Os07g0637400 (Os07g0637400 protein), Oryza sativa [Q8H5R6]

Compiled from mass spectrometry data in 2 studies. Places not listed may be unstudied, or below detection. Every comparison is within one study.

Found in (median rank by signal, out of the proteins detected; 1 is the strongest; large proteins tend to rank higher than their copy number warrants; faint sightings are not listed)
* shoot (Oryza sativa with Rhizoctonia solani) — no. 890 of 4300 (1 study)
* shoot — no. 940 of 4300 (1 study)
* leaf — no. 3600 of 6200 (1 study)

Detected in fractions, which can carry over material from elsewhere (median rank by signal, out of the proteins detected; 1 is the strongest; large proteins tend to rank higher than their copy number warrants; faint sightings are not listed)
* shoot, extracellular vesicles — no. 210 of 3900 (1 study)
* shoot, extracellular vesicles (Oryza sativa with Rhizoctonia solani) — no. 260 of 3300 (1 study)